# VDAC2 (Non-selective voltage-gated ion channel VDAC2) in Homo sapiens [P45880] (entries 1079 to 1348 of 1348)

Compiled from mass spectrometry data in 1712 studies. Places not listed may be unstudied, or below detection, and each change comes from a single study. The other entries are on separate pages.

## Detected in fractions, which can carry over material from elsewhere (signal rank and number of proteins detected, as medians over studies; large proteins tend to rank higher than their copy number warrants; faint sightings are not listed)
• lung, soluble fraction  #230 of 2300 (1 study)
• HAP1 cells, nucleus  #240 of 2400 (1 study)
• prefrontal cortex, extracellular matrix  #89 of 350 (1 study)
• SEM cells, cell surface  #230 of 2400 (1 study)
• skin, soluble ECM extract  #130 of 700 (1 study)
• A549 cells, early endosomes (Homo sapiens with Influenza A virus)  #420 of 7400 (1 study)
• BEL-1 cells, cell surface  #240 of 2300 (1 study)
• IMR-90 cells, soluble fraction  #410 of 7100 (1 study)
• HPDE6-C7 cells, cell-derived extracellular matrix  #120 of 570 (1 study)
• PANC-1 cells, cell surface  #190 of 1400 (1 study)
• MOLM-13 cells, mitochondria  #230 of 2100 (1 study)
• monocyte-derived macrophages, cell surface  #150 of 890 (1 study)
• blood plasma, extracellular vesicles  #260 of 2700 (2 studies, 120 to 400)
• HL-60 cells, nucleus  #200 of 1600 (2 studies, 130 to 270)
• nasal epithelial cells, mucus  #320 of 4000 (1 study)
• ARH-77 cells, cell surface  #260 of 2500 (1 study)
• REH cells, cell surface  #250 of 2300 (1 study)
• HIPEC cells, extracellular vesicles (Homo sapiens with Human betaherpesvirus 5)  #260 of 2300 (1 study)
• liver, microsomes  #330 of 3800 (1 study)
• trophectoderm stem cells, extracellular vesicles  #260 of 2300 (1 study)
• NCI-H358 tumoroids, extracellular matrix extract  #280 of 2500 (1 study)
• SU-DHL-5 cells, chromatin  #320 of 3400 (1 study)
• K562 cells, NP-40-soluble fraction  #410 of 5400 (1 study)
• MIA PaCa-2 cells, cell surface  #200 of 1300 (1 study)
• mammary epithelial cells, ribosomes  #170 of 880 (1 study)
• ARPE-19 cells, early endosomes  #290 of 2600 (1 study)
• appendix, lysosome-enriched fraction  #270 of 2100 (1 study)
• prostate cancer cells, culture medium  #350 of 3600 (2 studies, 230 to 480)
• CD138+ myeloma plasma cells, cell surface  #130 of 510 (1 study)
• iPSC-derived motor neurons, synaptosomes  #340 of 3300 (1 study)
• NBL-S cells, plasma membrane  #420 of 4800 (1 study)
• THP-1 macrophages, lipid droplets  #240 of 1600 (1 study)
• prefrontal cortex, large extracellular vesicles  #200 of 1100 (1 study)
• fibroblasts, nucleus  #500 of 6600 (1 study)
• gastric mucus, mucus  #190 of 970 (1 study)
• Caco-2 cells, culture medium  #280 of 2000 (1 study)
• hippocampus, RIPA buffer extract  #410 of 4200 (1 study)
• HF-TERT fibroblasts, cell surface (Homo sapiens with human cytomegalovirus)  #260 of 1700 (1 study)
• RPE1 cells, chromatin  #440 of 4600 (1 study)
• liver, low-speed pellet  #390 of 3600 (1 study)
• iPSC-derived cortical neurons, insoluble fraction  #370 of 3200 (1 study)
• cingulate gyrus, sarkosyl-insoluble fraction  #220 of 1100 (1 study)
• fibroblasts, nucleus (Homo sapiens with Murine respirovirus)  #540 of 6600 (1 study)
• NB-EBC1 cells, plasma membrane  #470 of 5000 (1 study)
• BJAB cells, cell surface  #200 of 940 (1 study)
• H1299 cells, extracellular vesicles  #170 of 640 (1 study)
• Huh7 cells, polysomes  #210 of 990 (1 study)
• MDA-MB-231 cells, extracellular vesicles  #300 of 1900 (2 studies, 260 to 340)
• frontal cortex, sarkosyl-insoluble fraction  #320 of 2100 (1 study)
• omentum, extracellular matrix  #190 of 730 (1 study)
• HEK293 cells, polysome fractions 11-20  #340 of 2300 (1 study)
• HEK293 cells, nucleoplasm  #450 of 3700 (2 studies, 240 to 660)
• brain microvascular endothelial cells, extracellular vesicles  #400 of 2900 (1 study)
• HEK293T cells, REEP5-positive ER membrane vesicles  #460 of 3700 (1 study)
• HEK293T cells, microsomes  #610 of 6400 (1 study)
• breast cancer bone metastatic cells, Dact1 condensates  #250 of 1100 (1 study)
• BJ fibroblasts, protein aggregates  #300 of 1500 (1 study)
• brain microvessels, microvessels  #320 of 1600 (1 study)
• KM12L4a cells, culture medium  #420 of 2700 (1 study)
• platelets, secretome  #370 of 1900 (1 study)
• coronary artery endothelial cells, nucleus  #290 of 1200 (1 study)
• REH cells, nucleus  #320 of 1400 (1 study)
• H69AR cells, membranes  #250 of 830 (1 study)
• fetal cortex cerebroids, cellular CHAPS-soluble fraction  #450 of 2700 (1 study)
• HBEC34-KT cells, culture medium  #630 of 5000 (1 study)
• Huh7 cells, polysomes (Homo sapiens with Poliovirus)  #280 of 990 (1 study)
• Huh7 cells, cytoplasm  #680 of 5700 (1 study)
• MDA-MB-231 cells, nucleus  #610 of 4600 (1 study)
• liver, RIPA-soluble fraction  #430 of 2200 (1 study)
• plasma cells, cell surface  #550 of 3500 (1 study)
• urine, extracellular vesicles  #390 of 1700 (3 studies, 240 to 510)
• cerebral organoids, extracellular vesicles  #340 of 1300 (1 study)
• carotid atherosclerotic plaque, extracellular vesicles  #320 of 1100 (1 study)
• frontal cortex, aggregate-depleted supernatant  #380 of 1500 (1 study)
• BEAS-2B cells, nucleus  #590 of 3600 (1 study)
• Jurkat cells, extracellular vesicles  #670 of 4600 (1 study)
• Ewing sarcoma xenograft tumors, plasma membrane (Homo sapiens with Mus musculus)  #430 of 1800 (1 study)
• ascites, extracellular vesicles  #560 of 2900 (1 study)
• KOPN-8 cells, cell surface  #480 of 2100 (1 study)
• K562 cells, lysosomal insoluble fraction  #630 of 3600 (1 study)
• aorta, anion exchange late peak  #430 of 1700 (1 study)
• HCT116 cells, cytoplasm  #560 of 2700 (1 study)
• MDA-MB-231 cells, cytosol  #700 of 4200 (1 study)
• aorta, whole extract  #490 of 2000 (1 study)
• retina, lysis buffer extract  #750 of 4400 (1 study)
• lung, extracellular vesicles  #480 of 1800 (1 study)
• HEK293F cells, cytoplasm  #870 of 5700 (1 study)
• LNCaP cells, extracellular vesicles  #720 of 3800 (1 study)
• MDS-L cells, nucleus  #580 of 2400 (1 study)
• breast adipose tissue, extracellular vesicles  #570 of 2300 (1 study)
• aorta, heparin cation exchange peak  #530 of 1900 (1 study)
• HEK293T cells, extracellular vesicles  #720 of 3400 (2 studies, 490 to 950)
• hippocampus, lysis buffer extract  #830 of 4300 (1 study)
• iPSC-derived astrocytes, extracellular vesicles  #860 of 3600 (1 study)
• HEK293 cells, Sarkosyl-soluble fraction  #870 of 3300 (1 study)
• colorectal cancer organoids, culture medium  #950 of 3700 (1 study)
• NCI-H358 cells in decellularized lung scaffold, extracellular matrix extract (Homo sapiens with Rattus norvegicus)  #860 of 3000 (1 study)
• iPSC-derived astrocytes, extracellular vesicles (Homo sapiens with JC polyomavirus)  #1100 of 3600 (1 study)
• Huh7 cells, nucleus  #1200 of 4200 (1 study)

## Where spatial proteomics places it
• mitochondrion  U2OS cells, NCI-H1568 cells, NCI-H1975 cells, NCI-H2009 cells, NCI-H727 cells, Flp-In 293 cells, MRC-5 cells, fibroblasts, HFFF2 cells, liver, HEK293 cells, SGBS adipocytes, iNeurons, iPSC-CMs, A549 cells

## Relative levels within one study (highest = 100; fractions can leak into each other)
• prostate cancer cell lines 100, autonomic ganglia cancer cell lines 93, upper aerodigestive tract cancer cell lines 86, biliary tract cancer cell lines 86, down to thyroid cancer cells 39
• SK-BR-3 cells 100, HCC1187 cells 70, HCC1569 cells 56, HCC1954 cells 54, down to HCC1937 cells 44
• HCC2157 cells 100, SUM185PE cells 40, MDA-MB-231 cells 37, MDA-MB-468 cells 36, down to HCC1937 cells 23
• cortical neurons 100, neural progenitor cells 46, induced pluripotent stem cells 40
• RS4;11 cells cell surface 100, BV-173 cells cell surface 86, TOM-1 cells cell surface 78, SUP-B15 cells cell surface 70, down to KOPN-8 cells cell surface 14
• HL-60 cells 100, Kasumi-1 cells 78, NB4 cells 52, PLB-985 cells 47, down to PL-21 cells 23
• SK-MEL-1 cells 100, SH-4 cells 74, RPMI-7951 cells 64, G-361 cells 53, down to A375 cells 39
• AsPC-1 cells 100, Hs 766T cells 97, PL45 cells 60, MIA PaCa-2 cells 35
• MKN cells 100, NUGC cells 64, HFE cells 47
• fractions of trophectoderm stem cells: nanovesicles 100, whole 36, extracellular vesicles 17
• HuH-1 cells 100, SNU-182 cells 87, HuH-6 cells 85, HepG2 cells 75, down to PLC/PRF/5 cells 42
• K562 cells 100, BLM cells 79, NCI-H2030 cells 71, SK-MEL-2 cells 64, down to LPS141 cells 46
• AsPC-1 cells 100, Panc 10.05 cells 73, PANC-1 cells 69, HPAC cells 65, down to MIA PaCa-2 cells 33
• HuH-1 cells 100, SNU-182 cells 86, Huh-6 cells 84, HepG2 cells 75, down to PLC/PRF/5 cells 42
• astrocytes 100, GIN28 cells 59, GIN31 cells 56, GIN8 cells 45
• OVSAHO cells 100, NIH:OVCAR-3 cells 36, CaOV3 cells 33, KURAMOCHI cells 33, down to JHOC-5 cells 16
• bone marrow reticulocytes 100
• MCF10A cells 100, MDA-MB-231 cells 40, BT-549 cells 27
• fractions of MDA-MB-231 cells: motile vesicles 100, blebbisomes 57, large extracellular vesicles 45, small extracellular vesicles 1

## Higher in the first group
• human 1BR3-hTERT immortalized fibroblasts | 6 Gy irradiation (48 h) vs untreated, in PBRM1 knockout cells | 1.3-fold (n=2)
• human A375 melanoma cells | auranofin vs untreated control | 1.7-fold (n=3)
• human A375 melanoma cells | 6-thioguanine vs untreated, in parental cells | 2.3-fold (n=3, technical repeats)
• human A549 lung carcinoma cells (lysate) | actinomycin D + nutlin-3a vs untreated | 2.3-fold (n=3)
• human bone marrow-derived mesenchymal stromal cells expanded in culture | adipogenic differentiation (14 days) vs undifferentiated | 2.1-fold (n=5)
• differentiated epithelial cells of human colon organoids grown in vitro vs stem cells of human colon organoids grown in vitro | differentiated cells vs stem cells | 1.6-fold (n=3)
• cortical neurons differentiated from human induced pluripotent stem cells vs neural progenitor cells differentiated from human induced pluripotent stem cells | neurons vs neural progenitor cells | 2.2-fold (n=6)
• 10-week cortical organoids differentiated from human induced pluripotent stem cells vs human induced pluripotent stem cells (UCLiOO017-A-1 line) | cortical organoids (IDMA medium) vs undifferentiated iPSCs | 2.4-fold (n=3)
• 10-week cortical organoids differentiated from human induced pluripotent stem cells vs human induced pluripotent stem cells (UCLiOO017-A-1 line) | cortical organoids (BrainPhys medium) vs undifferentiated iPSCs | 3.6-fold (n=3)
• human cultured cells | cysteine vs untreated | 1.7-fold (n=3)
• human neocortex-derived neuroepithelial stem cell cultures | 120 days of differentiation vs undifferentiated stem cells | 1.8-fold (n=2)
• adipocytes differentiated in culture from stromal vascular fraction cells of human subcutaneous adipose tissue | rosiglitazone vs solvent control | 2.9-fold (n=7)
• human gingival fibroblasts cultured in vitro | HSV-1 infection 36 h vs 0 h | 1.5-fold (n=3)
• human gingival fibroblasts cultured in vitro | HSV-1 infection 72 h vs 0 h | 1.6-fold (n=3)
• human GSC456 glioblastoma stem cells | YRDC knockdown vs control knockdown, both in high threonine medium | 1.4-fold (n=4)
• human HEK293 wild-type cells | hypoxia (1% O2, 1 week) vs normoxia (21% O2) | 1.7-fold (n=3)
• human HEK293T cells | NDUFB10 knockout vs wild type | 1.6-fold (n=3)
• human HEK293T cells | MLN4924 vs DMSO in complete medium | 2.7-fold (n=4)
• human HEK293T cells | MLN4924 vs DMSO in cysteine-free medium | 3.2-fold (n=4)
• 3D spheroids of primary human hepatocytes | serum-free substitute vs fetal bovine serum at seeding, 1 week culture | 1.7-fold (n=4)
• human HFFF-TERT fibroblasts, cell-surface glycoprotein enrichment | vaccinia virus infection (18 h) vs mock | 1.8-fold (n=2)
• human Huh7 hepatoma cells | MERS-CoV infection (24 h) vs mock | 1.4-fold (n=3)
• NP-40-insoluble fraction of human IMR90 lung fibroblasts | replicative senescent vs proliferative | 1.5-fold (n=4)
• NP-40-insoluble fraction of human IMR90 lung fibroblasts | replicative senescent vs proliferative, both ATP-supplemented | 2.3-fold (n=4)
• proliferative early-passage human IMR90 lung fibroblasts | Inflachromene (5 days) vs untreated | 1.7-fold (n=3)
• induced hepatocytes differentiated from human iPSCs in culture vs human induced pluripotent stem cells | induced hepatocytes vs iPSCs, both control | 1.8-fold (n=5)
• H9 human embryonic stem cells differentiating into induced neurons by NGN2 induction | day 10 vs day 0 of neuronal differentiation | 1.6-fold (n=2)
• H9 human embryonic stem cells differentiating into induced neurons by NGN2 induction | day 12 vs day 0 of neuronal differentiation | 1.6-fold (n=2)
• day-12 induced neurons derived from human H9 embryonic stem cells | FAM134A/C double knockout vs wild type | 1.4-fold (n=3)
• day-12 induced neurons derived from human H9 embryonic stem cells | FAM134A/B/C triple knockout vs wild type | 1.7-fold (n=3); this study has 4 more such comparisons
• human iPSC-derived NGN2-induced glial-free excitatory neurons (igNeurons) differentiated from iPSCs | 9 days of differentiation vs undifferentiated iPSCs | 2.4-fold (n=3)
• human iPSC-derived NGN2-induced glial-free excitatory neurons (igNeurons) differentiated from iPSCs | day 40 neurons vs undifferentiated iPSCs | 3.6-fold (n=3)
• human iPSC-derived cells carrying doxycycline-inducible NGN2, cultured feeder-free | day 7 of neuronal induction vs undifferentiated iPSCs | 1.8-fold (n=3)
• human iPSC-derived cells carrying doxycycline-inducible NGN2, cultured feeder-free | day 14 of neuronal induction vs undifferentiated iPSCs | 2.1-fold (n=3)
• human iPSC-derived cardiomyocytes | day 60 vs day 5 of maturation, wild type | 3.2-fold (n=3)
• human iPSC-derived cardiomyocytes | day 60 vs day 5 of maturation, cTnC D65A mutant | 3.3-fold (n=3)
• human induced pluripotent stem cells differentiated into keratinocytes in culture | day 17 of differentiation vs day 0 | 1.6-fold (n=5)
• human KOLF2.1J iPSCs differentiated into neurons in culture | day 3 of neuronal differentiation vs undifferentiated iPSCs | 1.5-fold (n=5)
• human KOLF2.1J iPSCs differentiated into neurons in culture | day 7 of neuronal differentiation vs undifferentiated iPSCs | 3.5-fold (n=5)
• human KOLF2.1J iPSCs differentiated into neurons in culture | day 10 of neuronal differentiation vs undifferentiated iPSCs | 3.2-fold (n=5)
• human KOLF2.1J iPSCs differentiated into neurons in culture | day 14 of neuronal differentiation vs undifferentiated iPSCs | 3.6-fold (n=5); this study has 2 more such comparisons
• human NGN3-inducible iPSC-derived neurons (NGN3m line) differentiated in culture | day 5 vs day 0 of doxycycline-induced NGN3 differentiation | 2.2-fold (n=3)
• human Ff-I01 iPSCs differentiated into hepatocyte-like cells in 2D culture | day 4 of differentiation vs day 0 iPSCs | 2.6-fold (n=2)
• human Ff-I01 iPSCs differentiated into hepatocyte-like cells in 2D culture | day 7 of differentiation vs day 0 iPSCs | 3.9-fold (n=3)
• human Ff-I01 iPSCs differentiated into hepatocyte-like cells in 2D culture | day 9 of differentiation vs day 0 iPSCs | 3.1-fold (n=3)
• human Ff-I01 iPSCs differentiated into hepatocyte-like cells in 2D culture | day 11 of differentiation vs day 0 iPSCs | 3.3-fold (n=3); this study has 3 more such comparisons
• human jejunal enteroids derived from adult stem cells | basal-out suspension culture vs Matrigel culture, both in differentiation medium for 6 days | 1.8-fold (n=4)
• human jejunal enteroids derived from adult stem cells | apical-out suspension culture vs Matrigel culture, both in differentiation medium for 6 days | 2.2-fold (n=4)
• human K562 chronic myeloid leukemia cells and their imatinib-resistant derivative ImR | imatinib-resistant ImR vs parental K562, both drug-free | 1.4-fold (n=4)
• immortalized human KM155C25 skeletal muscle satellite cells | differentiation day 3 (72 h) vs proliferating myoblasts (day -1) | 1.3-fold (n=3)
• immortalized human KM155C25 skeletal muscle satellite cells | differentiation day 4 (96 h) vs proliferating myoblasts (day -1) | 1.4-fold (n=3)
• immune cell-depleted cell pellets (tumor, hepatocyte and stromal cells) from liver tissue of patients with hepatocellular carcinoma | hepatocellular carcinoma tumor vs adjacent non-tumorous liver | 1.5-fold (n=29)
• RIPA-insoluble protein fraction of human liver tissue | severe alcohol-related hepatitis vs healthy liver | 2.1-fold (n=11)
• RIPA-insoluble protein fraction of human liver tissue | severe alcohol-related hepatitis vs alcohol-related cirrhosis | 1.5-fold (n=11)
• human LNCaP prostate cancer cells grown in 2D culture | apalutamide-resistant vs parental | 1.8-fold (n=3)
• human LNCaP cells | compound T (48 h) vs DMSO | 1.8-fold (n=3)
• monocyte-derived myeloid cells from healthy human blood donors vs monocytes from healthy human blood donors | M1 macrophages vs monocytes | 2.5-fold (n=3)
• monocyte-derived myeloid cells from healthy human blood donors vs monocytes from healthy human blood donors | M2 macrophages vs monocytes | 2-fold (n=3)
• human MDA-MB-231 breast cancer cells | palbociclib (7 days) vs DMSO, in serum-containing medium | 1.6-fold (n=2)
• human MDA-MB-231 breast cancer cells | palbociclib (7 days) vs DMSO, serum-free medium for the last 24 h | 1.6-fold (n=3)
• human MHH-ES-1 Ewing sarcoma cells with doxycycline-inducible EWSR1-FLI1 shRNA | doxycycline-induced EWSR1-FLI1 knockdown vs untreated | 1.6-fold (n=3)
• human MOLM-14 acute myeloid leukemia cells | 100 nM crenolanib vs DMSO control | 1.4-fold (n=3)
• human MOLM-14 acute myeloid leukemia cells | crenolanib plus HPI-1 combination vs DMSO control | 1.3-fold (n=3)
• primary human myotubes differentiated in culture from skeletal muscle myoblasts in serum-free medium | day 10 vs day 1 of differentiation, with IGF1 | 1.6-fold (n=4)
• human OMM2.5 uveal melanoma cells expressing Cas9 with a doxycycline-inducible CDS2 sgRNA | doxycycline-induced CDS2 knockout vs DMSO vehicle | 1.3-fold (n=3)
• human PANC-1 pancreatic cancer cells | RMC-7977 (168 h) vs DMSO | 1.5-fold (n=3)
• human PaTu-8902 pancreatic cancer cells | 500 nM brequinar (7 days) vs DMSO | 1.5-fold (n=3)
• human PaTu-8902 pancreatic cancer cells | 5 uM brequinar (7 days) vs DMSO | 1.8-fold (n=3)
• human PaTu-8988T pancreatic cancer cells | 5 uM brequinar (24 h) vs DMSO | 1.3-fold (n=3)
• human ReNcell neural stem cells differentiated into neurons | day 18 vs day 0 of neuronal induction, 3D culture | 1.4-fold (n=2)
• proteinase K-resistant amyloid-enriched pellet from human RT4 bladder cancer cells | formic acid vs water resuspension of the pellet | 5.3-fold (n=3)
• human SH-SY5Y neuroblastoma cells | retinoic acid in 10% FBS for 6 days vs undifferentiated | 1.9-fold (n=3)
• human SH-SY5Y neuroblastoma cells | differentiation for 10 days vs undifferentiated, wild type | 1.9-fold (n=3)
• in vitro stimulated primary human T cells | chronic vs acute stimulation at day 6 | 1.5-fold (n=3)
• in vitro stimulated primary human T cells | chronic vs acute stimulation at day 8 | 1.9-fold (n=3)
• undifferentiated human THP-1 monocytic cells | 20 nm ammonium gold nanoparticles (15 µg/mL, 24 h) vs untreated | 1.5-fold (n=3)
• human THP-1 cells | Semliki Forest virus infection vs mock | 1.9-fold (n=4)
• culture supernatant of human THP-1 cells | TNF plus cycloheximide (4 h) vs before treatment | 3.6-fold (n=4)
• culture supernatant of human THP-1 cells | TNF plus cycloheximide (24 h) vs before treatment | 3-fold (n=4)
• PMA-differentiated human THP-1 macrophages | MVA infection (12 h) vs mock-infected (12 h) | 1.4-fold (n=2)
• PMA-differentiated human THP-1 macrophages vs human THP-1 cells | PMA-differentiated M0 macrophages vs undifferentiated THP-1 monocytes | 2.7-fold (n=3)

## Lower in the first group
• human 22Rv1 prostate cancer cells vs human RWPE-1 benign prostate epithelial cells | 22Rv1 prostate cancer cells vs benign RWPE-1 cells, both in MEM | 3.2-fold (n=3)
• human A1847 ovarian cancer cells | thalidomide-degrader-resistant vs parental | 1.6-fold (n=4)
• human BT-549 breast cancer cells vs human MCF-10A breast epithelial cells | BT-549 triple-negative breast cancer cells vs non-tumorigenic MCF-10A cells | 3.6-fold (n=9)
• engineered cardiac microtissues from human embryonic stem cell-derived cardiomyocytes and fibroblasts | hESC-macrophage engraftment vs no macrophages, day 3 | 1.6-fold (n=7)
• engineered cardiac microtissues from human embryonic stem cell-derived cardiomyocytes and fibroblasts | hESC-macrophage engraftment vs no macrophages, day 14 | 1.9-fold (n=9)
• human cerebral organoids derived from stem cells | day 43 vs day 0 of differentiation | 1.3-fold (n=4)
• primary normal human epidermal keratinocytes (NHEK) expanded in culture | UVA irradiation (7 days) vs unirradiated | 1.8-fold (n=3)
• lysosomes purified from human HEK293T cells | LYSET knockout vs wild type | 1.7-fold (n=3)
• immature hepatocytes (day 16 of differentiation) derived from human embryonic stem cells | HNF4A DNA-binding domain deletion vs wild type, at day 16 | 2.1-fold (n=4)
• human HT-29 colorectal adenocarcinoma cells | 25 µM mitragynine (24 h) vs DMSO vehicle | 2.1-fold (n=5)
• human HT-29 colorectal adenocarcinoma cells | 50 µM mitragynine (24 h) vs DMSO vehicle | 1.7-fold (n=5)
• small extracellular vesicles from the supernatant of human iPSC-derived astrocytes | JC polyomavirus infection (day 21) vs mock infection | 1.6-fold (n=4)
• human K029A melanoma cells | chronic BRAF-inhibitor resistant vs parental, both DMSO-treated | 2-fold (n=3)
• formalin-fixed paraffin-embedded kidney explant tissue from humans | diabetic kidney disease vs non-diseased kidney | 1.9-fold (n=5)
• RNA-crosslinked protein interphase (OOPS) from human KU812 cells | RUNX1 depletion vs control | 1.9-fold (n=3)
• human LNCaP prostate cancer cells vs human RWPE-1 benign prostate epithelial cells | LNCaP prostate cancer cells vs benign RWPE-1 cells, both in MEM | 2.4-fold (n=3)
• human MDA-MB-231 breast cancer cells vs human MCF-10A breast epithelial cells | MDA-MB-231 triple-negative breast cancer cells vs non-tumorigenic MCF-10A cells | 2.4-fold (n=9)
• human MIA PaCa-2 pancreatic cancer cells | hydroxychloroquine vs water control | 2-fold (n=3)
• human MM.1S multiple myeloma cells | pomalidomide (24 h) vs DMSO | 1.6-fold (n=2)
• human RD embryonal rhabdomyosarcoma cells | STAU1 knockdown vs control | 1.7-fold (n=3)
• sonicate fluid from arthroplasty components removed at revision surgery from people | periprosthetic joint infection vs non-infectious arthroplasty failure | 2-fold (n=24)

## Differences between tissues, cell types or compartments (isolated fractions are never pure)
• Homo sapiens A549 cells | late vs early endosomes, infected without amphotericin B | 3.6-fold higher (n=3)
• Homo sapiens extracellular vesicles | adipocyte-fraction EVs vs stromal vascular fraction EVs | 6.7-fold higher (n=11)
• Homo sapiens ascites | EV-rich SEC fraction vs bulk protein SEC fraction | 23-fold higher (n=12)
• extracellular vesicles isolated by density gradient from postmortem brain tissue of individuals with Alzheimer's disease | density fraction 4 (endo-lysosomal-enriched EVs) vs fraction 1 (plasma membrane-enriched EVs) | 3.9-fold higher (n=8)
• extracellular vesicles isolated by density gradient from postmortem brain tissue of individuals with Alzheimer's disease | density fraction 7 (mitochondria-enriched EVs) vs fraction 4 (endo-lysosomal-enriched EVs) | 10-fold higher (n=8)
• extracellular vesicles isolated by density gradient from postmortem brain tissue of individuals with Alzheimer's disease | density fraction 8 vs fraction 1 | 63-fold higher (n=5)
• Homo sapiens CD4+ T cells | membrane/organelle fraction vs cytosol, resting cells | 6.8-fold higher (n=3)
• Homo sapiens | artery vs adjacent parenchyma, non-demented control | 3.1-fold lower (n=4)
• Homo sapiens cultured cells | nucleus vs cytoplasm in mock-infected cells | 4.7-fold higher (n=4)
• Homo sapiens | cultured fibroblasts vs cultured keratinocytes | 4.3-fold lower (n=5)
• Homo sapiens foreskin fibroblasts | nuclear vs cytoplasmic fraction, mock-infected | 5.8-fold higher (n=3)
• Homo sapiens HEK293F cells | nuclear fraction vs cytoplasmic fraction | 12-fold higher (n=4)
• human HEK293T cells expressing cleavable epitope-tagged SEC61b | microsomes vs cell lysate | 2.5-fold lower (n=3)
• Homo sapiens | hiPS cells vs HEK293 cells, both carrying inducible KRAB-dCas9 | 1.7-fold higher (n=3)
• extracellular vesicles from conditioned medium of human Jurkat cells | 30,000 g pellet vs 10,000 g pellet | 2.2-fold lower (n=3)
• extracellular vesicles from conditioned medium of human Jurkat cells | 100,000 g pellet vs 10,000 g pellet | 4.5-fold lower (n=3)
• Homo sapiens | KURAMOCHI vs OVSAHO cells | 3-fold lower (n=6)
• Homo sapiens | liver sinusoidal endothelial cells vs hepatocytes | 1.6-fold lower (n=3)
• extracellular vesicles from human MDA-MB-231 breast cancer cells | MoVes vs small EVs | 480-fold higher (n=3)
• Homo sapiens | monocytes vs CD8+ T cells | 1.6-fold lower (n=4)
• Homo sapiens | hSYN1::dTomato+ neurons vs SOX2::EGFP+ progenitors at day 40 | 1.6-fold higher (n=3)
• Homo sapiens | hSYN1::dTomato+ neurons vs SOX2::EGFP+ progenitors at day 60 | 1.7-fold higher (n=3)
• Homo sapiens | hSYN1::dTomato+ neurons vs SOX2::EGFP+ progenitors at day 90 | 1.8-fold higher (n=3)
• Homo sapiens | hSYN1::dTomato+ neurons vs SOX2::EGFP+ progenitors at day 120 | 1.8-fold higher (n=3)
• Homo sapiens | stroma vs tumor epithelium | 2.1-fold lower (n=15)
• Homo sapiens | PC3 vs 22RV1 cells, both vehicle controls in full medium | 5.3-fold higher (n=2)
• Homo sapiens | SCC-25 cells vs HSC-6 cells | 1.8-fold higher (n=3)
• human SW480 colorectal cancer cells | small membrane-bound remnants vs cell lysate | 3.1-fold lower (n=3)
• human SW620 colorectal cancer cells | large extracellular vesicles vs cell lysate | 18-fold lower (n=3)
• Homo sapiens trophectoderm stem cells | extruded nanovesicles vs whole cell lysate | 2.3-fold higher (n=5)
• Homo sapiens trophectoderm stem cells | extracellular vesicles vs whole cell lysate | 2-fold lower (n=6)
• laser-microdissected formalin-fixed post-mortem human brain tissue | white matter vs cortex in control brain | 1.8-fold lower (n=3)

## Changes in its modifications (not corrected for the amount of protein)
• K120 ubiquitylation (diGly) (P45880): human SH-SY5Y neuroblastoma cells | FT385 (USP30 inhibitor) vs no inhibitor, both with antimycin A/oligomycin A | 5-fold higher (n=2)
• K121 ubiquitylation (GlyGly on lysine) (P45880): left atrial appendage tissue of patients undergoing cardiac valve surgery | atrial fibrillation vs sinus rhythm | 3-fold higher (n=3)
• K277 ubiquitylation (GlyGly on lysine) (P45880): left atrial appendage tissue of patients undergoing cardiac valve surgery | atrial fibrillation vs sinus rhythm | 2.6-fold higher (n=3)
• K64 ubiquitylation (GlyGly on lysine) (P45880): left atrial appendage tissue of patients undergoing cardiac valve surgery | atrial fibrillation vs sinus rhythm | 5.1-fold higher (n=3)
• K74 acetylation (P45880): human HAP1 cells | HDAC3 knockout with catalytically inactive HDAC3 vs wild type | 1.4-fold higher (n=3)
• S115 phosphorylation (P45880): human H1975 lung adenocarcinoma cells | osimertinib-resistant AZR4 vs sensitive parental, both treated with 50 nM osimertinib for 1 h | 2.3-fold higher (n=3)
• S115 phosphorylation (P45880): left ventricle myocardium of adult humans | advanced heart failure vs non-failing control | 1.7-fold lower (n=8)
• S115 phosphorylation (P45880): human MM.1S multiple myeloma cells | z-VAD-FMK added to carfilzomib vs carfilzomib alone | 1.7-fold lower (n=3)
• S115 phosphorylation (P45880): human OVCAR5 ovarian cancer cells | cisplatin for 24 h vs untreated, V5 control cells | 2.1-fold lower (n=4)
• S115 phosphorylation (P45880): human OVCAR5 ovarian cancer cells | cisplatin for 24 h vs untreated, V5-CT45 cells | 2.8-fold lower (n=4)
• S115 phosphorylation (P45880): human retinal pigment epithelial cells | USP7 inhibitor (2 h) vs untreated | 1.3-fold lower (n=3)
• S115 phosphorylation (P45880): human retinal pigment epithelial cells | USP7 inhibitor (4 h) vs untreated | 1.4-fold lower (n=2)
• S115 phosphorylation (P45880): human retinal pigment epithelial cells | okadaic acid vs untreated | 1.3-fold lower (n=3)
• S115 phosphorylation (P45880): human pluripotent stem cells differentiating into cerebral organoids | 4 days vs 0 min of differentiation | 1.5-fold lower (n=4)
• S115 phosphorylation (P45880): human pluripotent stem cells differentiating into cerebral organoids | 8 days vs 0 min of differentiation | 1.7-fold lower (n=4)
• S251 phosphorylation (P45880): left ventricle myocardium of adult humans | advanced heart failure vs non-failing control | 3.2-fold lower (n=8)
• T68 phosphorylation (P45880): human BL-2 Burkitt lymphoma cells | 30 min anti-IgM stimulation vs unstimulated, both with DMSO solvent | 1.6-fold higher (n=2)